Adrm1b Proteasomal ubiquitin receptor ADRM1 in Mus musculus

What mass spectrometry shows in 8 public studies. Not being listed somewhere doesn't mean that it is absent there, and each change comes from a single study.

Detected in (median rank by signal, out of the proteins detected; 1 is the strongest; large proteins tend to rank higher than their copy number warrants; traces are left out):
* blood basophils — #1400 of 3700 (1 study)
* N9 microglia — #2000 of 6300 (1 study)
* NSC-34 cells — #2000 of 6300 (1 study)
* Th2 cells — #2300 of 7100 (1 study)
* cortical astrocytes — #2200 of 6500 (1 study)
* RAW264.7 cells — #1600 of 2800 (1 study)
* fibroblasts — #2700 of 7900 (1 study)
* lens fiber cells — #1500 of 2300 (1 study)
* MH22a cells — #2700 of 6300 (1 study)

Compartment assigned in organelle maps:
* cytoplasm — liver